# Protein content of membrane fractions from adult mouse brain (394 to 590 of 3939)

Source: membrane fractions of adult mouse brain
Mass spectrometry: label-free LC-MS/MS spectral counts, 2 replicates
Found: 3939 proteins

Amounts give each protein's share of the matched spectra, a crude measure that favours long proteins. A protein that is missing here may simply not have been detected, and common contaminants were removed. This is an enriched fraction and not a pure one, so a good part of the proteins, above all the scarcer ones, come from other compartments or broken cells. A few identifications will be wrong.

| Gene name | Accession | Protein name | Amount (%) | Seen in | Known location |
| --- | --- | --- | --- | --- | --- |
| Plxna2 | P70207 | Plexin-A2 | 0.055 | 2/2 | cell membrane |
| Ntrk2 | P15209 | BDNF/NT-3 growth factors receptor | 0.054 | 2/2 | cell membrane and endosome membrane |
| Prrt3 | Q6PE13 | Proline-rich transmembrane protein 3 | 0.054 | 2/2 | membrane |
| Exoc4 | O35382 | Exocyst complex component 4 | 0.054 | 2/2 | midbody and midbody ring |
| Slc6a1 | P23978 | Sodium- and chloride-dependent GABA transporter 1 | 0.054 | 2/2 | cell membrane and presynapse |
| Enpp6 | Q8BGN3 | Glycerophosphocholine cholinephosphodiesterase ENPP6 | 0.054 | 2/2 | cell membrane |
| Sacm1l | Q9EP69 | Phosphatidylinositol-3-phosphatase SAC1 | 0.054 | 2/2 | endoplasmic reticulum and Golgi |
| Wfs1 | P56695 | Wolframin | 0.054 | 2/2 | endoplasmic reticulum and cytoplasmic vesicle |
| Ap3d1 | O54774 | AP-3 complex subunit delta-1 | 0.054 | 2/2 | cytoplasm and Golgi |
| Acad9 | Q8JZN5 | Complex I assembly factor ACAD9, mitochondrial | 0.054 | 2/2 | mitochondrion |
| Acaca | Q5SWU9 | Acetyl-CoA carboxylase 1 | 0.054 | 2/2 | cytoplasm and cytosol |
| Eps15l1 | Q60902 | Epidermal growth factor receptor substrate 15-like 1 | 0.054 | 2/2 | cell membrane and nucleus |
| Cct2 | P80314 | T-complex protein 1 subunit beta | 0.054 | 2/2 | cytoplasm |
| YWHAG | P61981 | 14-3-3 protein gamma | 0.054 | 2/2 | cytoplasm and cytosol |
| Vwa8 | Q8CC88 | von Willebrand factor A domain-containing protein 8 | 0.053 | 2/2 | mitochondrion |
| Fh | P97807 | Fumarate hydratase, mitochondrial | 0.053 | 2/2 | mitochondrion and cytoplasm |
| Gnai1 | B2RSH2 | Guanine nucleotide-binding protein G(i) subunit alpha-1 | 0.053 | 2/2 | nucleus and cytoplasm |
| Efr3b | Q6ZQ18 | Protein EFR3 homolog B | 0.053 | 2/2 | cell membrane and cytoplasm |
| Cap1 | P40124 | Adenylyl cyclase-associated protein 1 | 0.053 | 2/2 | cell membrane |
| Tenm2 | Q9WTS5 | Teneurin-2 | 0.053 | 2/2 | cell membrane and presynaptic cell membrane |
| Amph | Q7TQF7 | Amphiphysin | 0.053 | 2/2 | cytoplasmic vesicle and secretory vesicle |
| RPS27A | P62979 | Ubiquitin-ribosomal protein eS31 fusion protein | 0.053 | 1/2 | cytoplasm and nucleus |
| Phb2 | O35129 | Prohibitin-2 | 0.053 | 2/2 | mitochondrion and cytoplasm |
| App | P12023 | Amyloid-beta precursor protein | 0.053 | 2/2 | cell membrane and membrane |
| Etfdh | Q921G7 | Electron transfer flavoprotein-ubiquinone oxidoreductase, mitochondrial | 0.053 | 2/2 | mitochondrion |
| Lnpep | Q8C129 | Leucyl-cystinyl aminopeptidase | 0.053 | 2/2 | cell membrane and endomembrane system |
| Tanc2 | A2A690 | Protein TANC2 | 0.053 | 2/2 | cell projection and dendritic spine |
| Gpi | P06745 | Glucose-6-phosphate isomerase | 0.053 | 2/2 | cytoplasm and secreted |
| Aifm1 | Q9Z0X1 | Apoptosis-inducing factor 1, mitochondrial | 0.053 | 2/2 | mitochondrion and cytoplasm |
| Maoa | Q64133 | Amine oxidase [flavin-containing] A | 0.053 | 2/2 | mitochondrion |
| Pcyox1 | Q9CQF9 | Prenylcysteine oxidase 1 | 0.053 | 2/2 | lysosome |
| C2cd2l | Q80X80 | Phospholipid transfer protein C2CD2L | 0.053 | 2/2 | endoplasmic reticulum and cell membrane |
| Ggt7 | Q99JP7 | Glutathione hydrolase 7 | 0.053 | 2/2 | membrane |
| Rph3a | P47708 | Rabphilin-3A | 0.052 | 2/2 | cytoplasmic vesicle and secretory vesicle |
| Prkcg | P63318 | Protein kinase C gamma type | 0.052 | 2/2 | cytoplasm and perinuclear region |
| Fbxo41 | Q6NS60 | F-box only protein 41 | 0.052 | 2/2 |  |
| Agap2 | Q3UHD9 | Arf-GAP with GTPase, ANK repeat and PH domain-containing protein 2 | 0.052 | 2/2 | cytoplasm and nucleus |
| Slc17a7 | Q3TXX4 | Vesicular glutamate transporter 1 | 0.052 | 2/2 | cytoplasmic vesicle and secretory vesicle |
| Pgk1 | P09411 | Phosphoglycerate kinase 1 | 0.052 | 2/2 | cytoplasm and cytosol |
| Fmn2 | Q9JL04 | Formin-2 | 0.052 | 2/2 | cytoplasm and cytoskeleton |
| Slc27a4 | Q91VE0 | Long-chain fatty acid transport protein 4 | 0.051 | 2/2 | endoplasmic reticulum |
| Kcnab2 | P62482 | Voltage-gated potassium channel subunit beta-2 | 0.051 | 2/2 | cytoplasm and membrane |
| Mia3 | Q8BI84 | Transport and Golgi organization protein 1 homolog | 0.051 | 2/2 | endoplasmic reticulum |
| Hip1r | Q9JKY5 | Huntingtin-interacting protein 1-related protein | 0.051 | 2/2 | cytoplasm and perinuclear region |
| Plxnd1 | Q3UH93 | Plexin-D1 | 0.051 | 2/2 | cell membrane and cell projection |
| Eno2 | P17183 | Gamma-enolase | 0.051 | 2/2 | cytoplasm and cell membrane |
| Astn1 | Q61137 | Astrotactin-1 | 0.051 | 2/2 | cell membrane and perikaryon |
| Slc1a4 | O35874 | Neutral amino acid transporter A | 0.051 | 2/2 | membrane and melanosome |
| Atad3a | Q925I1 | ATPase family AAA domain-containing protein 3A | 0.051 | 2/2 | mitochondrion |
| Cacna1b | O55017 | Voltage-dependent N-type calcium channel subunit alpha-1B | 0.051 | 2/2 | membrane |
| Daam2 | Q80U19 | Disheveled-associated activator of morphogenesis 2 | 0.051 | 2/2 |  |
| Dbn1 | Q9QXS6 | Drebrin | 0.051 | 2/2 | cytoplasm and cell projection |
| Tcp1 | P11983 | T-complex protein 1 subunit alpha | 0.05 | 2/2 | cytoplasm and cytosol |
| YWHAE | P62258 | 14-3-3 protein epsilon | 0.05 | 2/2 | nucleus and cytoplasm |
| UBB/UBC/RPS27A | P0CG47 | Polyubiquitin-B | 0.05 | 1/2 | cytoplasm and nucleus |
| Rpn1 | Q91YQ5 | Dolichyl-diphosphooligosaccharide--protein glycosyltransferase subunit 1 | 0.05 | 2/2 | endoplasmic reticulum |
| Mthfd1 | Q922D8 | C-1-tetrahydrofolate synthase, cytoplasmic | 0.05 | 2/2 | cytoplasm |
| Idh3g | P70404 | Isocitrate dehydrogenase [NAD] subunit gamma 1, mitochondrial | 0.05 | 2/2 | mitochondrion |
| Vps35 | Q9EQH3 | Vacuolar protein sorting-associated protein 35 | 0.05 | 2/2 | cytoplasm and membrane |
| Scai | Q8C8N2 | Protein SCAI | 0.05 | 2/2 | membrane and nucleus |
| Cct4 | P80315 | T-complex protein 1 subunit delta | 0.05 | 2/2 | cytoplasm and melanosome |
| Mtcl3 | Q6NZL0 | Microtubule cross-linking factor 3 | 0.05 | 2/2 | membrane |
| Ddx3x | Q62167 | ATP-dependent RNA helicase DDX3X | 0.049 | 2/2 | cell membrane and nucleus |
| Nrxn2 | E9Q7X7 | Neurexin-2 | 0.049 | 2/2 | presynaptic cell membrane |
| Septin9 | Q80UG5 | Septin-9 | 0.049 | 2/2 | cytoplasm and cytoskeleton |
| Sgip1 | Q8VD37 | SH3-containing GRB2-like protein 3-interacting protein 1 | 0.049 | 2/2 | membrane and clathrin-coated pit |
| Slc6a17 | Q8BJI1 | Sodium-dependent neutral amino acid transporter SLC6A17 | 0.049 | 2/2 | cytoplasmic vesicle and secretory vesicle |
| Rab11fip5 | Q8R361 | Rab11 family-interacting protein 5 | 0.049 | 2/2 | cytoplasm and recycling endosome membrane |
| Cct7 | P80313 | T-complex protein 1 subunit eta | 0.049 | 2/2 | cytoplasm |
| Pals2 | Q9JLB0 | Protein PALS2 | 0.049 | 2/2 | membrane |
| Abcb7 | Q61102 | Iron-sulfur clusters transporter ABCB7, mitochondrial | 0.049 | 2/2 | mitochondrion |
| Ncdn | Q9Z0E0 | Neurochondrin | 0.049 | 2/2 | cytoplasm and cytosol |
| Gnaz | O70443 | Guanine nucleotide-binding protein G(z) subunit alpha | 0.049 | 2/2 | membrane |
| Dlgap3 | Q6PFD5 | Disks large-associated protein 3 | 0.049 | 2/2 | cell membrane and postsynaptic density |
| Actr3 | Q4V7C7 | Actin-related protein 3 | 0.049 | 2/2 | cytoplasm and cytoskeleton |
| Dlgap2 | Q8BJ42 | Disks large-associated protein 2 | 0.049 | 2/2 | cell membrane and postsynaptic density |
| Cdh2 | P15116 | Cadherin-2 | 0.049 | 2/2 | cell membrane and sarcolemma |
| Kif5c | P28738 | Kinesin heavy chain isoform 5C | 0.048 | 2/2 | cytoplasm and cytoskeleton |
| Scn1a | A2APX8 | Sodium channel protein type 1 subunit alpha | 0.048 | 2/2 | cell membrane |
| Cct5 | P80316 | T-complex protein 1 subunit epsilon | 0.048 | 2/2 | cytoplasm and cytoskeleton |
| Arhgap21 | Q6DFV3 | Rho GTPase-activating protein 21 | 0.048 | 2/2 | Golgi and cell junction |
| Nt5dc3 | Q3UHB1 | 5'-nucleotidase domain-containing protein 3 | 0.048 | 2/2 |  |
| Hepacam | Q640R3 | Hepatic and glial cell adhesion molecule | 0.048 | 2/2 | cytoplasm and cell membrane |
| Rpn2 | Q9DBG6 | Dolichyl-diphosphooligosaccharide--protein glycosyltransferase subunit 2 | 0.048 | 2/2 | endoplasmic reticulum |
| Tf | Q921I1 | Serotransferrin | 0.048 | 2/2 | secreted |
| Aldh2 | P47738 | Aldehyde dehydrogenase, mitochondrial | 0.048 | 2/2 | mitochondrion |
| Pdhx | Q8BKZ9 | Pyruvate dehydrogenase protein X component, mitochondrial | 0.048 | 2/2 | mitochondrion |
| Bdh1 | Q80XN0 | D-beta-hydroxybutyrate dehydrogenase, mitochondrial | 0.047 | 2/2 | mitochondrion |
| Ndufb9 | Q9CQJ8 | NADH dehydrogenase [ubiquinone] 1 beta subcomplex subunit 9 | 0.047 | 2/2 | mitochondrion |
| Aldoc | P05063 | Fructose-bisphosphate aldolase C | 0.047 | 2/2 |  |
| Abcd3 | P55096 | ATP-binding cassette sub-family D member 3 | 0.047 | 2/2 | peroxisome |
| Dock10 | Q8BZN6 | Dedicator of cytokinesis protein 10 | 0.047 | 2/2 | nucleus and cytoplasm |
| Aldh3a2 | P47740 | Aldehyde dehydrogenase family 3 member A2 | 0.047 | 2/2 | membrane and microsome membrane |
| Ppp3ca | P63328 | Protein phosphatase 3 catalytic subunit alpha | 0.047 | 2/2 | cytoplasm and cell membrane |
| Grm1 | P97772 | Metabotropic glutamate receptor 1 | 0.047 | 2/2 | cell membrane and postsynaptic cell membrane |
| Add2 | Q9QYB8 | Beta-adducin | 0.047 | 2/2 | cytoplasm and cytoskeleton |
| Mapk1 | P63085 | Mitogen-activated protein kinase 1 | 0.047 | 2/2 | cytoplasm and cytoskeleton |
| Nceh1 | Q8BLF1 | Neutral cholesterol ester hydrolase 1 | 0.047 | 2/2 | cell membrane and microsome |
| Hadhb | Q99JY0 | Trifunctional enzyme subunit beta, mitochondrial | 0.047 | 2/2 | mitochondrion and endoplasmic reticulum |
| Atp6v0d1 | P51863 | V-type proton ATPase subunit d 1 | 0.047 | 2/2 | membrane and lysosome |
| Gnaq | P21279 | Guanine nucleotide-binding protein G(q) subunit alpha | 0.047 | 2/2 | cell membrane and Golgi |
| Acsl1 | P41216 | Long-chain-fatty-acid--CoA ligase 1 | 0.047 | 2/2 | mitochondrion and peroxisome |
| Lap3 | Q9CPY7 | Cytosol aminopeptidase | 0.047 | 2/2 | cytoplasm |
| Ajm1 | A2AJA9 | Apical junction component 1 homolog | 0.046 | 2/2 | apical cell membrane and cell projection |
| Clasp1 | Q80TV8 | CLIP-associating protein 1 | 0.046 | 2/2 | cytoplasm and cytoskeleton |
| Pcca | Q91ZA3 | Propionyl-CoA carboxylase alpha chain, mitochondrial | 0.046 | 2/2 | mitochondrion |
| Vps45 | P97390 | Vacuolar protein sorting-associated protein 45 | 0.046 | 2/2 | Golgi and endosome membrane |
| Maob | Q8BW75 | Amine oxidase [flavin-containing] B | 0.046 | 2/2 | mitochondrion |
| Flot2 | Q60634 | Flotillin-2 | 0.046 | 2/2 | cell membrane and membrane |
| Adcy1 | O88444 | Adenylate cyclase type 1 | 0.046 | 2/2 | membrane and cell membrane |
| Sdhb | Q9CQA3 | Succinate dehydrogenase [ubiquinone] iron-sulfur subunit, mitochondrial | 0.046 | 2/2 | mitochondrion |
| Gphn | Q03555 | Gephyrin | 0.046 | 2/2 | postsynaptic cell membrane and cell membrane |
| Rdx | P26043 | Radixin | 0.046 | 2/2 | cell membrane and cytoplasm |
| Slc4a3 | P16283 | Anion exchange protein 3 | 0.046 | 2/2 | cell membrane |
| PPP1CB | P62140 | Serine/threonine-protein phosphatase PP1-beta catalytic subunit | 0.046 | 2/2 | cytoplasm and nucleus |
| RAB14 | P61106 | Ras-related protein Rab-14 | 0.045 | 2/2 | recycling endosome and early endosome membrane |
| Upf1 | Q9EPU0 | Regulator of nonsense transcripts 1 | 0.045 | 2/2 | cytoplasm and p-body |
| Vars1 | Q9Z1Q9 | Valine--tRNA ligase | 0.045 | 2/2 |  |
| Gnas | P63094 | Guanine nucleotide-binding protein G(s) subunit alpha isoforms short | 0.045 | 2/2 | cell membrane |
| Cct8 | P42932 | T-complex protein 1 subunit theta | 0.045 | 2/2 | cytoplasm and cytoskeleton |
| Dock3 | Q8CIQ7 | Dedicator of cytokinesis protein 3 | 0.045 | 2/2 | cytoplasm |
| Snph | Q80U23 | Syntaphilin | 0.045 | 2/2 | membrane and synapse |
| Pfkl | P12382 | ATP-dependent 6-phosphofructokinase, liver type | 0.045 | 2/2 | cytoplasm |
| Phb1 | P67778 | Prohibitin 1 | 0.045 | 2/2 | mitochondrion and nucleus |
| Pdia4 | P08003 | Protein disulfide-isomerase A4 | 0.045 | 2/2 | endoplasmic reticulum and melanosome |
| Me3 | Q8BMF3 | NADP-dependent malic enzyme, mitochondrial | 0.045 | 2/2 | mitochondrion |
| Prkaca | P05132 | cAMP-dependent protein kinase catalytic subunit alpha | 0.045 | 2/2 | cytoplasm and cell membrane |
| Kcna1 | P16388 | Potassium voltage-gated channel subfamily A member 1 | 0.045 | 2/2 | cell membrane and cell projection |
| Neo1 | P97798 | Neogenin | 0.045 | 2/2 | cell membrane |
| Rapgef2 | Q8CHG7 | Rap guanine nucleotide exchange factor 2 | 0.044 | 2/2 | cytoplasm and perinuclear region |
| Kif21a | Q9QXL2 | Kinesin-like protein KIF21A | 0.044 | 2/2 | cytoplasm and cytoskeleton |
| Ipo5 | Q8BKC5 | Importin-5 | 0.044 | 2/2 | cytoplasm and nucleus |
| Cyp46a1 | Q9WVK8 | Cholesterol 24-hydroxylase | 0.044 | 2/2 | endoplasmic reticulum and microsome membrane |
| Negr1 | Q80Z24 | Neuronal growth regulator 1 | 0.044 | 2/2 | cell membrane |
| Capn5 | O08688 | Calpain-5 | 0.044 | 2/2 |  |
| Lancl2 | Q9JJK2 | LanC-like protein 2 | 0.044 | 2/2 | nucleus and cytoplasm |
| Vim | P20152 | Vimentin | 0.044 | 2/2 | cytoplasm and cytoskeleton |
| Dip2a | Q8BWT5 | Disco-interacting protein 2 homolog A | 0.044 | 2/2 | cell membrane and mitochondrion |
| Rhot1 | Q8BG51 | Mitochondrial Rho GTPase 1 | 0.043 | 2/2 | mitochondrion |
| Stip1 | Q60864 | Stress-induced-phosphoprotein 1 | 0.043 | 2/2 | cytoplasm and nucleus |
| Syt7 | Q9R0N7 | Synaptotagmin-7 | 0.043 | 2/2 | cell membrane and presynaptic cell membrane |
| Cspg4 | Q8VHY0 | Chondroitin sulfate proteoglycan 4 | 0.043 | 2/2 | cell membrane and apical cell membrane |
| Mical3 | Q8CJ19 | [F-actin]-monooxygenase MICAL3 | 0.043 | 2/2 | cytoplasm and cell cortex |
| Cpd | O89001 | Carboxypeptidase D | 0.043 | 2/2 | cell membrane |
| Cnksr2 | Q80YA9 | Connector enhancer of kinase suppressor of ras 2 | 0.043 | 2/2 | cytoplasm and membrane |
| Lrrc8a | Q80WG5 | Volume-regulated anion channel subunit LRRC8A | 0.043 | 2/2 | cell membrane and lysosome |
| Hsph1 | Q61699 | Heat shock protein 105 kDa | 0.043 | 2/2 | cytoplasm and nucleus |
| Pacs1 | Q8K212 | Phosphofurin acidic cluster sorting protein 1 | 0.043 | 2/2 | Golgi |
| Atp13a1 | Q9EPE9 | Endoplasmic reticulum transmembrane helix translocase | 0.043 | 2/2 | endoplasmic reticulum |
| Ap3b2 | Q9JME5 | AP-3 complex subunit beta-2 | 0.043 | 2/2 | cytoplasmic vesicle and clathrin-coated vesicle membrane |
| Gfap | P03995 | Glial fibrillary acidic protein | 0.043 | 2/2 | cytoplasm |
| Arhgap32 | Q811P8 | Rho GTPase-activating protein 32 | 0.043 | 2/2 | postsynaptic density and cell projection |
| Ephb2 | P54763 | Ephrin type-B receptor 2 | 0.043 | 2/2 | cell membrane and cell projection |
| Fscn1 | Q61553 | Fascin | 0.043 | 2/2 | cytoplasm and cytosol |
| Nlgn3 | Q62889 | Neuroligin-3 | 0.043 | 2/2 | cell membrane and synapse |
| TUBB4A | P04350 | Tubulin beta-4A chain | 0.043 | 2/2 | cytoplasm and cytoskeleton |
| Iars1 | Q8BU30 | Isoleucine--tRNA ligase, cytoplasmic | 0.043 | 2/2 | cytoplasm and cytosol |
| Hnrnpu | Q6IMY8 | Heterogeneous nuclear ribonucleoprotein U | 0.043 | 2/2 | nucleus and chromosome |
| Rab2a | P05712 | Ras-related protein Rab-2A | 0.043 | 2/2 | endoplasmic reticulum and melanosome |
| Homer1 | Q9Z2Y3 | Homer protein homolog 1 | 0.043 | 2/2 | cytoplasm and postsynaptic density |
| Tpp2 | Q64514 | Tripeptidyl-peptidase 2 | 0.043 | 2/2 | cytoplasm and nucleus |
| Sorcs2 | Q9EPR5 | VPS10 domain-containing receptor SorCS2 | 0.043 | 2/2 | cell membrane and cell projection |
| Sdk2 | Q6V4S5 | Protein sidekick-2 | 0.043 | 2/2 | cell membrane and synapse |
| Ppfia2 | Q8BSS9 | Liprin-alpha-2 | 0.043 | 2/2 | cytoplasm and cell surface |
| Gpc1 | Q9QZF2 | Glypican-1 | 0.043 | 2/2 | cell membrane and endosome |
| Abca2 | P41234 | ATP-binding cassette sub-family A member 2 | 0.043 | 2/2 | endosome membrane and lysosome |
| Aldh6a1 | Q9EQ20 | Methylmalonate-semialdehyde/malonate-semialdehyde dehydrogenase [acylating], mitochondrial | 0.043 | 2/2 | mitochondrion |
| Coro1c | Q9WUM4 | Coronin-1C | 0.043 | 2/2 | cell membrane and cell projection |
| Arvcf | P98203 | Splicing regulator ARVCF | 0.043 | 2/2 | cell junction and adherens junction |
| Cct3 | P80318 | T-complex protein 1 subunit gamma | 0.043 | 2/2 | cytoplasm |
| Cadm1 | Q8R5M8 | Cell adhesion molecule 1 | 0.042 | 2/2 | cell membrane and synaptic cell membrane |
| Dlgap1 | Q9D415 | Disks large-associated protein 1 | 0.042 | 2/2 | cell membrane and postsynaptic density |
| Ezr | P26040 | Ezrin | 0.042 | 2/2 | apical cell membrane and cell projection |
| Mtdh | Q80WJ7 | Protein LYRIC | 0.042 | 2/2 | endoplasmic reticulum and nucleus |
| Sfxn5 | Q925N0 | Sideroflexin-5 | 0.042 | 2/2 | mitochondrion |
| Abca5 | Q8K448 | Cholesterol transporter ABCA5 | 0.042 | 2/2 | Golgi and lysosome |
| Cat | P24270 | Catalase | 0.042 | 2/2 | peroxisome |
| Basp1 | Q91XV3 | Brain acid soluble protein 1 | 0.042 | 2/2 | cell membrane and cell projection |
| Prrt2 | E9PUL5 | Proline-rich transmembrane protein 2 | 0.042 | 2/2 | cell membrane and presynaptic cell membrane |
| Olfm1 | O88998 | Noelin | 0.042 | 2/2 | secreted and synapse |
| Ptprz1 | B9EKR1 | Receptor-type tyrosine-protein phosphatase zeta | 0.042 | 2/2 | cell membrane and secreted |
| Cdc42bpa | Q3UU96 | Serine/threonine-protein kinase MRCK alpha | 0.042 | 2/2 | cytoplasm and cell projection |
| Abca1 | P41233 | Phospholipid-transporting ATPase ABCA1 | 0.041 | 2/2 | cell membrane and endosome |
| Ywhaq | P68254 | 14-3-3 protein theta | 0.041 | 2/2 | cytoplasm |
| Cpt1c | Q8BGD5 | Palmitoyl thioesterase CPT1C | 0.041 | 2/2 | synapse and cell projection |
| Exoc5 | Q3TPX4 | Exocyst complex component 5 | 0.041 | 2/2 | cytoplasm and midbody |
| Dock7 | Q8R1A4 | Dedicator of cytokinesis protein 7 | 0.041 | 2/2 | cell projection and axon |
| Slc6a5 | Q761V0 | Sodium- and chloride-dependent glycine transporter 2 | 0.041 | 2/2 | cell membrane |
| Cldn11 | Q60771 | Claudin-11 | 0.041 | 2/2 | cell junction and tight junction |
| Crmp1 | P97427 | Dihydropyrimidinase-related protein 1 | 0.041 | 2/2 | cytoplasm and cytoskeleton |
| Mtnd4 | P03911 | NADH-ubiquinone oxidoreductase chain 4 | 0.041 | 2/2 | mitochondrion |
| Slc12a6 | Q924N4 | Solute carrier family 12 member 6 | 0.041 | 2/2 | cell membrane and basolateral cell membrane |
| Dnajc11 | Q5U458 | DnaJ homolog subfamily C member 11 | 0.041 | 2/2 | mitochondrion |
| Atp5pd | Q9DCX2 | ATP synthase peripheral stalk subunit d, mitochondrial | 0.041 | 2/2 | mitochondrion |
| Mtnd5 | P03921 | NADH-ubiquinone oxidoreductase chain 5 | 0.041 | 2/2 | mitochondrion |
| Acsl3 | Q9CZW4 | Fatty acid CoA ligase Acsl3 | 0.041 | 2/2 | mitochondrion and peroxisome |
| Grm7 | P35400 | Metabotropic glutamate receptor 7 | 0.041 | 2/2 | cell membrane |